## Zymomonas mobilis ZMO0893 (Beta-lactamase)

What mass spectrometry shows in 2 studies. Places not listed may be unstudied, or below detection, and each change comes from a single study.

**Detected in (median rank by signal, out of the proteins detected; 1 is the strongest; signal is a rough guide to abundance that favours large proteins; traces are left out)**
  cultured cells: #1000 of 1500 (1 study)

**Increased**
  cellobiose-adapted growth vs glucose growth, in cell pellets of Zymomonas mobilis ZM4 expressing Caulobacter crescentus glycosyl hydrolase GH3: 2.4x (n=3)
  cellobiose-adapted growth vs glucose growth, in extracellular fraction (culture supernatant) of Zymomonas mobilis ZM4 expressing Caulobacter crescentus glycosyl hydrolase GH3: 1.5x (n=3)
  6 h vs first sample during ammonium-limited shift to N2 fixation, in anaerobic minimal-medium cultures of Zymomonas mobilis ZM4 grown on glucose: 1.5x (n=3)